# SCO6009, Solute-binding protein in Streptomyces coelicolor

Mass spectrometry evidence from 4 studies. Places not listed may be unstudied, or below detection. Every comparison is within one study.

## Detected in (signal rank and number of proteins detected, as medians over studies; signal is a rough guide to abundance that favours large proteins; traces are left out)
* cultured cells	rank 320 of 1900 (4 studies, 110 to 760)

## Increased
* Streptomyces coelicolor colonies grown on SFM agar | strain 2H1A vs wild type | 1.9x (n=3)
* Streptomyces coelicolor colonies grown on SFM agar | strain 2H1I vs wild type | 3.3x (n=3)
* Streptomyces coelicolor colonies grown on SFM agar | strain 8H1B vs wild type | 1.8x (n=3)
* Streptomyces coelicolor colonies grown on SFM agar | strain 9H1A vs wild type | 3.2x (n=3)
* Streptomyces coelicolor colonies grown on SFM agar | strain 9H1B vs wild type | 1.9x (n=3)

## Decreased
* mycelium of Streptomyces coelicolor M1152 from batch fermentations | 65 h vs 33 h after inoculation (after vs before phosphate depletion) | 2x (n=3)